## Gamma subunit-like protein (CTHT_0045210) in Chaetomium thermophilum

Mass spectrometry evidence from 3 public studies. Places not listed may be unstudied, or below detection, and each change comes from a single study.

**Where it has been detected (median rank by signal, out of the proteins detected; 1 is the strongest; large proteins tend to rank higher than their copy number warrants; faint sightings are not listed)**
- mycelium — no. 2100 of 3700 (1 study)
- cultured cells — no. 2500 of 5000 (1 study)

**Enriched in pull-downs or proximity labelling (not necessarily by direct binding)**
- ribosome-pellet fraction of anti-FLAG pull-downs from Chaetomium thermophilum membranes; SND3-TwinStrep/CCDC47-FLAG pull-down vs wild-type control pull-down, both in the ribosome-pellet fraction: quantified only in SND3/CCDC47 pellet (n=4)